**coatomer alpha subunit, putative (PBANKA_0105400) in Plasmodium berghei**

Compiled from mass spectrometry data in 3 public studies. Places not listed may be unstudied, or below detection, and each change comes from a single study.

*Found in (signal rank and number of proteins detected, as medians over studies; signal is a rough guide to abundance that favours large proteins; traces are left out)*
schizonts  rank 530 of 1800 (1 study)
zygotes  rank 470 of 1200 (1 study)

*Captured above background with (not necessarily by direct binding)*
mCherry-PP1c pull-down vs wild-type control pull-down [anti-RFP pull-downs from Plasmodium berghei ANKA gametocytes]: 4x (n=5)
mCherry-PP1c pull-down vs wild-type control pull-down [anti-RFP pull-downs from Plasmodium berghei ANKA schizonts]: 2.9x (n=5)